== Calcium-binding EF hand family protein (At5g28830) in Arabidopsis thaliana ==

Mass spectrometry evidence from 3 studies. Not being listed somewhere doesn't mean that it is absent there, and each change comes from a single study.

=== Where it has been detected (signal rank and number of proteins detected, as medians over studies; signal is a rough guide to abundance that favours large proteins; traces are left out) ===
leaf [no. 1900 of 3700 (1 study)]
whole plant [no. 3900 of 10000 (1 study)]

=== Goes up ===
carbon starvation vs control with carbon [Arabidopsis thaliana Col-0 plants]: quantified only in carbon starvation (n=4)
nitrogen starvation vs control with nitrogen [Arabidopsis thaliana Col-0 plants]: 8.4x (n=4)
nitrogen starvation vs control with nitrogen, in atg5 knockout [Arabidopsis thaliana plants]: 6.4x (n=4)
nitrogen starvation vs control with nitrogen, in atg7 knockout [Arabidopsis thaliana plants]: 26x (n=4)
nitrogen starvation vs control with nitrogen, in atg8 nine-gene mutant [Arabidopsis thaliana plants]: 6.8x (n=4)